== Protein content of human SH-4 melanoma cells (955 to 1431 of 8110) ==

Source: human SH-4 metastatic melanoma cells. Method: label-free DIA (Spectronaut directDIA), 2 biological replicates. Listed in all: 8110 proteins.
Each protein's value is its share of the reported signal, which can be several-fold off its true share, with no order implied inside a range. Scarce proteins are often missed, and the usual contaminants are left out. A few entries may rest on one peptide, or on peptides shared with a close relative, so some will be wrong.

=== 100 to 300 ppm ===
symbol	protein name
AARS2	Alanine--tRNA ligase, mitochondrial
ABCE1	ATP-binding cassette sub-family E member 1
ABCF2	ATP-binding cassette sub-family F member 2
ABHD10	Palmitoyl-protein thioesterase ABHD10, mitochondrial
ABHD11	sn-1-specific diacylglycerol lipase ABHD11
ABHD14B	Putative protein-lysine deacylase ABHD14B
ACAA1	3-ketoacyl-CoA thiolase, peroxisomal
ACAD9	Complex I assembly factor ACAD9, mitochondrial
ACADM	Medium-chain specific acyl-CoA dehydrogenase, mitochondrial
ACIN1	Apoptotic chromatin condensation inducer in the nucleus
ACOT1	Acyl-coenzyme A thioesterase 1
ACOT9	Acyl-coenzyme A thioesterase 9, mitochondrial
ACSL4	Long-chain-fatty-acid--CoA ligase 4
ACSS2	Acetyl-coenzyme A synthetase, cytoplasmic
ACTL6A	Actin-like protein 6A
ACTR1A	Alpha-centractin
ACTR3B	Actin-related protein 3B
ADAR	Double-stranded RNA-specific adenosine deaminase
ADI1	Acireductone dioxygenase
AFG3L2	Mitochondrial inner membrane m-AAA protease component AFG3L2
AGPS	Alkyldihydroxyacetonephosphate synthase, peroxisomal
AIMP1	Aminoacyl tRNA synthase complex-interacting multifunctional protein 1
AIMP2	Aminoacyl tRNA synthase complex-interacting multifunctional protein 2
AK1	Adenylate kinase isoenzyme 1
AKR1A1	Aldo-keto reductase family 1 member A1
AKR1B10	Aldo-keto reductase family 1 member B10
ALDH18A1	Delta-1-pyrroline-5-carboxylate synthase
ALDOC	Fructose-bisphosphate aldolase C
ANXA7	Annexin A7
AP1G1	AP-1 complex subunit gamma-1
AP1M1	AP-1 complex subunit mu-1
AP2M1	AP-2 complex subunit mu
AP3D1	AP-3 complex subunit delta-1
AP3S1	AP-3 complex subunit sigma-1
APMAP	Adipocyte plasma membrane-associated protein
ARF5	ADP-ribosylation factor 5
ARFGAP1	ADP-ribosylation factor GTPase-activating protein 1
ARFIP1	Arfaptin-1
ARMC10	Armadillo repeat-containing protein 10
ARPC5L	Actin-related protein 2/3 complex subunit 5-like protein
ARPP19	cAMP-regulated phosphoprotein 19
ASMTL	Probable bifunctional dTTP/UTP pyrophosphatase/methyltransferase protein
ATAD3A	ATPase family AAA domain-containing protein 3A
ATG3	Ubiquitin-like-conjugating enzyme ATG3
ATP5PF	ATP synthase peripheral stalk subunit F6, mitochondrial
ATP6V1C1	V-type proton ATPase subunit C 1
ATP6V1F	V-type proton ATPase subunit F
ATP6V1G2	V-type proton ATPase subunit G 2
ATP6V1H	V-type proton ATPase subunit H
BAG2	BAG family molecular chaperone regulator 2
BCAP31	B-cell receptor-associated protein 31
BCLAF1	Bcl-2-associated transcription factor 1
BLMH	Bleomycin hydrolase
BZW1	eIF5-mimic protein 2
BZW2	eIF5-mimic protein 1
C10orf67	Uncharacterized protein C10orf67, mitochondrial
CAPN2	Calpain-2 catalytic subunit
CAPNS1	Calpain small subunit 1
CARS1	Cysteine--tRNA ligase, cytoplasmic
CAT	Catalase
CCAR1	Cell division cycle and apoptosis regulator protein 1
CCAR2	Cell cycle and apoptosis regulator protein 2
CD2AP	CD2-associated protein
CDC42	Cell division control protein 42 homolog
CDK5	Cyclin-dependent kinase 5
CDKN1C	Cyclin-dependent kinase inhibitor 1C
CFL2	Cofilin-2
CHCHD2	Coiled-coil-helix-coiled-coil-helix domain-containing protein 2
CHCHD3	MICOS complex subunit MIC19
CHD4	Chromodomain-helicase-DNA-binding protein 4
CHMP4B	Charged multivesicular body protein 4b
CHMP5	Charged multivesicular body protein 5
CIAPIN1	Anamorsin
CKAP4	Cytoskeleton-associated protein 4
CLINT1	Clathrin interactor 1
CLNS1A	Methylosome subunit pICln
CLUH	Clustered mitochondria protein homolog
CNPY2	Protein canopy homolog 2
COASY	Bifunctional coenzyme A synthase
COPG1	Coatomer subunit gamma-1
COPS4	COP9 signalosome complex subunit 4
COPS8	COP9 signalosome complex subunit 8
COPZ1	Coatomer subunit zeta-1
CPSF6	Cleavage and polyadenylation specificity factor subunit 6
CRKL	Crk-like protein
CRYAB	Alpha-crystallin B chain
CSDE1	Cold shock domain-containing protein E1
CSNK2A1	Casein kinase II subunit alpha
CSNK2B	Casein kinase II subunit beta
CSTF2T	Cleavage stimulation factor subunit 2 tau variant
CTHRC1	Collagen triple helix repeat-containing protein 1
CTNNA1	Catenin alpha-1
CTNNB1	Catenin beta-1
CTNND1	Catenin delta-1
CYB5B	Cytochrome b5 type B
CYFIP1	Cytoplasmic FMR1-interacting protein 1
CYP27A1	Sterol 26-hydroxylase, mitochondrial
DAD1	Dolichyl-diphosphooligosaccharide--protein glycosyltransferase subunit DAD1
DBNL	Drebrin-like protein
DCPS	m7GpppX diphosphatase
DCTPP1	dCTP pyrophosphatase 1
DDX18	ATP-dependent RNA helicase DDX18
DDX39A	ATP-dependent RNA helicase DDX39A
DDX46	Probable ATP-dependent RNA helicase DDX46
DHCR7	7-dehydrocholesterol reductase
DHX15	ATP-dependent RNA helicase DHX15
DIAPH1	Protein diaphanous homolog 1
DNAJA3	DnaJ homolog subfamily A member 3, mitochondrial
DNAJC9	DnaJ homolog subfamily C member 9
DNASE2	Deoxyribonuclease-2-alpha
DNM1L	Dynamin-1-like protein
DNM2	Dynamin-2
DPM1	Dolichol-phosphate mannosyltransferase subunit 1
DPP3	Dipeptidyl peptidase 3
DPY30	Protein dpy-30 homolog
DRG1	Developmentally-regulated GTP-binding protein 1
DTD1	D-aminoacyl-tRNA deacylase 1
DUSP23	Dual specificity protein phosphatase 23
DYNC1I2	Cytoplasmic dynein 1 intermediate chain 2
DYNC1LI2	Cytoplasmic dynein 1 light intermediate chain 2
ECH1	Delta(3,5)-Delta(2,4)-dienoyl-CoA isomerase, mitochondrial
ECI1	Enoyl-CoA delta isomerase 1, mitochondrial
ECI2	Enoyl-CoA delta isomerase 2
EEF1E1	Eukaryotic translation elongation factor 1 epsilon-1
EIF1	Eukaryotic translation initiation factor 1
EIF1AY	Eukaryotic translation initiation factor 1A, Y-chromosomal
EIF3D	Eukaryotic translation initiation factor 3 subunit D
EIF6	Eukaryotic translation initiation factor 6
ELOC	Elongin-C
ERGIC3	Endoplasmic reticulum-Golgi intermediate compartment protein 3
ERLIN2	Erlin-2
ERO1A	ERO1-like protein alpha
ESYT1	Extended synaptotagmin-1
FAF2	FAS-associated factor 2
FAM120A	Constitutive coactivator of PPAR-gamma-like protein 1
FAM210A	Protein FAM210A
FAM3C	Protein FAM3C
FARSB	Phenylalanine--tRNA ligase beta subunit
FIP1L1	Pre-mRNA 3'-end-processing factor FIP1
FIS1	Mitochondrial fission 1 protein
FKBP9	Peptidyl-prolyl cis-trans isomerase FKBP9
FLII	Protein flightless-1 homolog
FLOT1	Flotillin-1
FRG2	Protein FRG2
FUBP3	Far upstream element-binding protein 3
GAA	Lysosomal alpha-glucosidase
GADD45GIP1	Large ribosomal subunit protein mL64
GALK1	Galactokinase
GCN1	Stalled ribosome sensor GCN1
GDI1	Rab GDP dissociation inhibitor alpha
GFPT1	Glutamine--fructose-6-phosphate aminotransferase [isomerizing] 1
GFUS	GDP-L-fucose synthase
GIPC1	PDZ domain-containing protein GIPC1
GLB1	Beta-galactosidase
GLOD4	Glyoxalase domain-containing protein 4
GLUD1	Glutamate dehydrogenase 1, mitochondrial
GMFB	Glia maturation factor beta
GNA11	Guanine nucleotide-binding protein subunit alpha-11
GNA13	Guanine nucleotide-binding protein subunit alpha-13
GNAS	Guanine nucleotide-binding protein G(s) subunit alpha isoforms short
GNG12	Guanine nucleotide-binding protein G(I)/G(S)/G(O) subunit gamma-12
GNL1	Guanine nucleotide-binding protein-like 1
GORASP2	Golgi reassembly-stacking protein 2
GPNMB	Transmembrane glycoprotein NMB
GPR143	G-protein coupled receptor 143
GPS1	COP9 signalosome complex subunit 1
GRHPR	Glyoxylate reductase/hydroxypyruvate reductase
GRPEL1	GrpE protein homolog 1, mitochondrial
GSDMD	Gasdermin-D
GSTK1	Glutathione S-transferase kappa 1
GUK1	Guanylate kinase
H1-10	Histone H1.10
HACD3	Very-long-chain (3R)-3-hydroxyacyl-CoA dehydratase 3
HADH	Hydroxyacyl-coenzyme A dehydrogenase, mitochondrial
HCCS	Holocytochrome c-type synthase
HDAC1	Histone deacetylase 1
HDGFL2	Hepatoma-derived growth factor-related protein 2
HDHD5	Haloacid dehalogenase-like hydrolase domain-containing 5
HEATR1	HEAT repeat-containing protein 1
HGS	Hepatocyte growth factor-regulated tyrosine kinase substrate
HIBCH	3-hydroxyisobutyryl-CoA hydrolase, mitochondrial
HIP1	Huntingtin-interacting protein 1
HLA-DRB1	HLA class II histocompatibility antigen, DRB1 beta chain
HNRNPH2	Heterogeneous nuclear ribonucleoprotein H2
HNRNPLL	Heterogeneous nuclear ribonucleoprotein L-like
HNRNPUL1	Heterogeneous nuclear ribonucleoprotein U-like protein 1
HNRNPUL2	Heterogeneous nuclear ribonucleoprotein U-like protein 2
HPRT1	Hypoxanthine-guanine phosphoribosyltransferase
HUWE1	E3 ubiquitin-protein ligase HUWE1
IDE	Insulin-degrading enzyme
IFI16	Gamma-interferon-inducible protein 16
IGF2BP2	Insulin-like growth factor 2 mRNA-binding protein 2
IMPDH1	Inosine-5'-monophosphate dehydrogenase 1
INPP5F	Phosphatidylinositide phosphatase SAC2
IPO4	Importin-4
IPO9	Importin-9
ISG20L2	Interferon-stimulated 20 kDa exonuclease-like 2
ITGB1	Integrin beta-1
ITPRID1	Protein ITPRID1
KLC1	Kinesin light chain 1
KPNA1	Importin subunit alpha-5
KPNA6	Importin subunit alpha-7
LAMTOR1	Ragulator complex protein LAMTOR1
LAP3	Cytosol aminopeptidase
LARP1	La-related protein 1
LETM1	Mitochondrial proton/calcium exchanger protein
LMAN1	Protein ERGIC-53
LOXL4	Lysyl oxidase homolog 4
LRRC47	Leucine-rich repeat-containing protein 47
LSM12	Protein LSM12
LSM2	U6 snRNA-associated Sm-like protein LSm2
LUC7L	Putative RNA-binding protein Luc7-like 1
M6PR	Cation-dependent mannose-6-phosphate receptor
MAD2L1	Mitotic spindle assembly checkpoint protein MAD2A
MAGED2	Melanoma-associated antigen D2
MAGOHB	Protein mago nashi homolog 2
MAP2K2	Dual specificity mitogen-activated protein kinase kinase 2
MAPRE3	Microtubule-associated protein RP/EB family member 3
MBNL1	Muscleblind-like protein 1
MCCC2	Methylcrotonoyl-CoA carboxylase beta chain, mitochondrial
MELTF	Melanotransferrin
METAP1	Methionine aminopeptidase 1
MFF	Mitochondrial fission factor
MFSD12	Major facilitator superfamily domain-containing protein 12
MLANA	Melanoma antigen recognized by T-cells 1
MLEC	Malectin
MMUT	Methylmalonyl-CoA mutase, mitochondrial
MOB1B/MOB1A	MOB kinase activator 1B
MPST	3-mercaptopyruvate sulfurtransferase
MRPL11	Large ribosomal subunit protein uL11m
MRPL13	Large ribosomal subunit protein uL13m
MRPL17	Large ribosomal subunit protein bL17m
MRPL19	Large ribosomal subunit protein bL19m
MRPL23	Large ribosomal subunit protein uL23m
MRPL24	Large ribosomal subunit protein uL24m
MRPL38	Large ribosomal subunit protein mL38
MRPL39	Large ribosomal subunit protein mL39
MRPL47	Large ribosomal subunit protein uL29m
MRPL49	Large ribosomal subunit protein mL49
MRPS11	Small ribosomal subunit protein uS11m
MRPS18B	Small ribosomal subunit protein mS40
MRPS22	Small ribosomal subunit protein mS22
MRPS27	Small ribosomal subunit protein mS27
MRPS28	Small ribosomal subunit protein bS1m
MRPS5	Small ribosomal subunit protein uS5m
MRTO4	mRNA turnover protein 4 homolog
MTA2	Metastasis-associated protein MTA2
MTX1	Metaxin-1
MYBBP1A	Myb-binding protein 1A
MYG1	MYG1 exonuclease
MYH10	Myosin-10
MYH11	Myosin-11
MYH9	Myosin-9
NAA15	N-alpha-acetyltransferase 15, NatA auxiliary subunit
NAGK	N-acetyl-D-glucosamine kinase
NCKAP1	Nck-associated protein 1
NCSTN	Nicastrin
NDUFA13	NADH dehydrogenase [ubiquinone] 1 alpha subcomplex subunit 13
NDUFA2	NADH dehydrogenase [ubiquinone] 1 alpha subcomplex subunit 2
NDUFB1	NADH dehydrogenase [ubiquinone] 1 beta subcomplex subunit 1
NDUFB3	NADH dehydrogenase [ubiquinone] 1 beta subcomplex subunit 3
NDUFB8	NADH dehydrogenase [ubiquinone] 1 beta subcomplex subunit 8, mitochondrial
NDUFB9	NADH dehydrogenase [ubiquinone] 1 beta subcomplex subunit 9
NDUFS7	NADH dehydrogenase [ubiquinone] iron-sulfur protein 7, mitochondrial
NDUFS8	NADH dehydrogenase [ubiquinone] iron-sulfur protein 8, mitochondrial
NEDD8	Ubiquitin-like protein NEDD8
NFATC4	Nuclear factor of activated T-cells, cytoplasmic 4
NFU1	NFU1 iron-sulfur cluster scaffold homolog, mitochondrial
NIPSNAP2	Protein NipSnap homolog 2
NKIRAS1	NF-kappa-B inhibitor-interacting Ras-like protein 1
NOMO1	BOS complex subunit NOMO1
NOP56	Nucleolar protein 56
NPLOC4	Nuclear protein localization protein 4 homolog
NSDHL	Sterol-4-alpha-carboxylate 3-dehydrogenase, decarboxylating
NSUN2	RNA cytosine C(5)-methyltransferase NSUN2
NT5DC3	5'-nucleotidase domain-containing protein 3
NTPCR	Cancer-related nucleoside-triphosphatase
NUCKS1	Nuclear ubiquitous casein and cyclin-dependent kinase substrate 1
OCIAD1	OCIA domain-containing protein 1
OXSR1	Serine/threonine-protein kinase OSR1
PABPC4	Polyadenylate-binding protein 4
PABPN1	Polyadenylate-binding protein 2
PAFAH1B1	Platelet-activating factor acetylhydrolase IB subunit beta
PBK	Lymphokine-activated killer T-cell-originated protein kinase
PCBD1	Pterin-4-alpha-carbinolamine dehydratase
PCK2	Phosphoenolpyruvate carboxykinase [GTP], mitochondrial
PCMT1	Protein-L-isoaspartate(D-aspartate) O-methyltransferase
PCYT2	Ethanolamine-phosphate cytidylyltransferase
PDAP1	28 kDa heat- and acid-stable phosphoprotein
PDCD10	Programmed cell death protein 10
PDCD5	Programmed cell death protein 5
PDCD6	Programmed cell death protein 6
PDCD6IP	Programmed cell death 6-interacting protein
PDE12	2',5'-phosphodiesterase 12
PEA15	Astrocytic phosphoprotein PEA-15
PEG10	Retrotransposon-derived protein PEG10
PFAS	Phosphoribosylformylglycinamidine synthase
PFDN4	Prefoldin subunit 4
PFDN6	Prefoldin subunit 6
PGP	Glycerol-3-phosphate phosphatase
PKD1	Polycystin-1
PLEC	Plectin
PLP2	Proteolipid protein 2
PMEL	Melanocyte protein PMEL
PMPCA	Mitochondrial-processing peptidase subunit alpha
POLR1C	DNA-directed RNA polymerases I and III subunit RPAC1
POLR2K	DNA-directed RNA polymerases I, II, and III subunit RPABC4
PON2	Serum paraoxonase/arylesterase 2
POR	NADPH--cytochrome P450 reductase
PPA2	Inorganic pyrophosphatase 2, mitochondrial
PPAT	Amidophosphoribosyltransferase
PPID	Peptidyl-prolyl cis-trans isomerase D
PPIL1	Peptidyl-prolyl cis-trans isomerase-like 1
PPM1G	Protein phosphatase 1G
PPP1R7	Protein phosphatase 1 regulatory subunit 7
PPP2R2A	Serine/threonine-protein phosphatase 2A 55 kDa regulatory subunit B alpha isoform
PPP2R5D	Serine/threonine-protein phosphatase 2A 56 kDa regulatory subunit delta isoform
PPP3CA	Protein phosphatase 3 catalytic subunit alpha
PQBP1	Polyglutamine-binding protein 1
PRKACA	cAMP-dependent protein kinase catalytic subunit alpha
PRMT5	Protein arginine N-methyltransferase 5
PSMB5	Proteasome subunit beta type-5
PSMD12	26S proteasome non-ATPase regulatory subunit 12
PSMD13	26S proteasome non-ATPase regulatory subunit 13
PSMD3	26S proteasome non-ATPase regulatory subunit 3
PSMD4	26S proteasome non-ATPase regulatory subunit 4
PSMD9	26S proteasome non-ATPase regulatory subunit 9
PSMF1	Proteasome inhibitor PI31 subunit
PTMS	Parathymosin
PTPA	Serine/threonine-protein phosphatase 2A activator
PWP2	Periodic tryptophan protein 2 homolog
PYCR3	Pyrroline-5-carboxylate reductase 3
RAB11FIP1	Rab11 family-interacting protein 1
RAB21	Ras-related protein Rab-21
RAB32	Ras-related protein Rab-32
RAB43	Ras-related protein Rab-43
RAB5A	Ras-related protein Rab-5A
RAB6A	Ras-related protein Rab-6A
RAD23A	UV excision repair protein RAD23 homolog A
RAI1	Retinoic acid-induced protein 1
RALB	Ras-related protein Ral-B
RANBP2	E3 SUMO-protein ligase RanBP2
RAP2B	Ras-related protein Rap-2b
RAVER1	Ribonucleoprotein PTB-binding 1
RBBP7	Histone-binding protein RBBP7
RBM4B	RNA-binding protein 4B
RBM8A	RNA-binding protein 8A
RBX1	E3 ubiquitin-protein ligase RBX1
RECQL	ATP-dependent DNA helicase Q1
RFC2	Replication factor C subunit 2
RHEB	GTP-binding protein Rheb
RMDN3	Regulator of microtubule dynamics protein 3
RNMT	mRNA cap guanine-N(7) methyltransferase
RNPS1	RNA-binding protein with serine-rich domain 1
ROMO1	Reactive oxygen species modulator 1
RPA1	Replication protein A 70 kDa DNA-binding subunit
RPA3	Replication protein A 14 kDa subunit
RPL26	Large ribosomal subunit protein uL24
RPL36A	Large ribosomal subunit protein eL42
RPRD1B	Regulation of nuclear pre-mRNA domain-containing protein 1B
RPS6KA3	Ribosomal protein S6 kinase alpha-3
RRM2	Ribonucleoside-diphosphate reductase subunit M2
RRS1	Ribosome biogenesis regulatory protein homolog
RTCB	RNA-splicing ligase RtcB homolog
S100B	Protein S100-B
SAE1	SUMO-activating enzyme subunit 1
SAFB	Scaffold attachment factor B1
SCCPDH	Saccharopine dehydrogenase-like oxidoreductase
SDF2L1	Stromal cell-derived factor 2-like protein 1
SDHB	Succinate dehydrogenase [ubiquinone] iron-sulfur subunit, mitochondrial
SEC13	Protein SEC13 homolog
SEC24C	Protein transport protein Sec24C
SEC31A	Protein transport protein Sec31A
SEC61A1	Protein transport protein Sec61 subunit alpha isoform 1
SEC61G	Protein transport protein Sec61 subunit gamma
SEPTIN11	Septin-11
SERPINB6	Serpin B6
SF3A1	Splicing factor 3A subunit 1
SF3A3	Splicing factor 3A subunit 3
SH2D4A	SH2 domain-containing protein 4A
SH3BGRL	Adapter SH3BGRL
SHMT1	Serine hydroxymethyltransferase, cytosolic
SHPRH	E3 ubiquitin-protein ligase SHPRH
SLC1A4	Neutral amino acid transporter A
SLC1A5	Neutral amino acid transporter B(0)
SLC27A3	Long-chain fatty acid transport protein 3
SLC7A5	Large neutral amino acids transporter small subunit 1
SMC3	Structural maintenance of chromosomes protein 3
SMG7	Nonsense-mediated mRNA decay factor SMG7
SNCA	Alpha-synuclein
SNRNP200	U5 small nuclear ribonucleoprotein 200 kDa helicase
SNRPA1	U2 small nuclear ribonucleoprotein A'
SNRPE	Small nuclear ribonucleoprotein E
SNRPF	Small nuclear ribonucleoprotein F
SNX1	Sorting nexin-1
SNX2	Sorting nexin-2
SNX3	Sorting nexin-3
SNX5	Sorting nexin-5
SNX9	Sorting nexin-9
SORT1	Sortilin
SP140L	Nuclear body protein SP140-like protein
SPCS1	Signal peptidase complex subunit 1
SPCS3	Signal peptidase complex subunit 3
SPIN1	Spindlin-1
SPTBN4	Spectrin beta chain, non-erythrocytic 4
SRP72	Signal recognition particle subunit SRP72
SRRM2	Serine/arginine repetitive matrix protein 2
SRRT	Serrate RNA effector molecule homolog
SRSF10	Serine/arginine-rich splicing factor 10
SSR3	Translocon-associated protein subunit gamma
STAT1	Signal transducer and activator of transcription 1-alpha/beta
STAU1	Double-stranded RNA-binding protein Staufen homolog 1
STK24	Serine/threonine-protein kinase 24
STT3A	Dolichyl-diphosphooligosaccharide--protein glycosyltransferase subunit STT3A
STT3B	Dolichyl-diphosphooligosaccharide--protein glycosyltransferase subunit STT3B
STXBP1	Syntaxin-binding protein 1
SUCLA2	Succinate--CoA ligase [ADP-forming] subunit beta, mitochondrial
SURF4	Surfeit locus protein 4
SYAP1	Synapse-associated protein 1
TANGO2	Transport and Golgi organization protein 2 homolog
TARDBP	TAR DNA-binding protein 43
TCOF1	Treacle protein
TGM2	Protein-glutamine gamma-glutamyltransferase 2
TIGAR	Fructose-2,6-bisphosphatase TIGAR
TIMM10	Mitochondrial import inner membrane translocase subunit Tim10
TIMM44	Mitochondrial import inner membrane translocase subunit TIM44
TMA7	Translation machinery-associated protein 7
TMED10	Transmembrane emp24 domain-containing protein 10
TMED9	Transmembrane emp24 domain-containing protein 9
TMEM33	Transmembrane protein 33
TMOD3	Tropomodulin-3
TMX1	Thioredoxin-related transmembrane protein 1
TNPO3	Transportin-3
TOLLIP	Toll-interacting protein
TOMM70	Mitochondrial import receptor subunit TOM70
TOR1AIP1	Torsin-1A-interacting protein 1
TPP1	Tripeptidyl-peptidase 1
TPR	Nucleoprotein TPR
TRIM25	E3 ubiquitin/ISG15 ligase TRIM25
TRMT10C	tRNA methyltransferase 10 homolog C
TRMT112	Multifunctional methyltransferase subunit TRM112-like protein
TSFM	Elongation factor Ts, mitochondrial
TSPO	Translocator protein
TTYH2	Protein tweety homolog 2
TUBB3	Tubulin beta-3 chain
TUBB4A	Tubulin beta-4A chain
TXNDC12	Thioredoxin domain-containing protein 12
U2AF1	Splicing factor U2AF 35 kDa subunit
UBA3	NEDD8-activating enzyme E1 catalytic subunit
UBE2D2	Ubiquitin-conjugating enzyme E2 D2
UBE2E1	Ubiquitin-conjugating enzyme E2 E1
UBE2Z	Ubiquitin-conjugating enzyme E2 Z
UBE3C	Ubiquitin-protein ligase E3C
UBLCP1	Ubiquitin-like domain-containing CTD phosphatase 1
UBTF	Nucleolar transcription factor 1
UMPS	Uridine 5'-monophosphate synthase
UPF1	Regulator of nonsense transcripts 1
USO1	General vesicular transport factor p115
USP10	Ubiquitin carboxyl-terminal hydrolase 10
USP39	Ubiquitin carboxyl-terminal hydrolase 39
VAMP5	Vesicle-associated membrane protein 5
VBP1	Prefoldin subunit 3
VPS13C	Intermembrane lipid transfer protein VPS13C
VPS26A	Vacuolar protein sorting-associated protein 26A
VPS4B	Vacuolar protein sorting-associated protein 4B
VPS52	Vacuolar protein sorting-associated protein 52 homolog
VWA3B	von Willebrand factor A domain-containing protein 3B
WARS1	Tryptophan--tRNA ligase, cytoplasmic
WASL	Actin nucleation-promoting factor WASL
WDFY1	WD repeat and FYVE domain-containing protein 1
WDR26	WD repeat-containing protein 26
WDR77	Methylosome protein WDR77
XPOT	Exportin-T
XRN2	5'-3' exoribonuclease 2
YTHDF3	YTH domain-containing family protein 3
YWHAH	14-3-3 protein eta
ZNF207	BUB3-interacting and GLEBS motif-containing protein ZNF207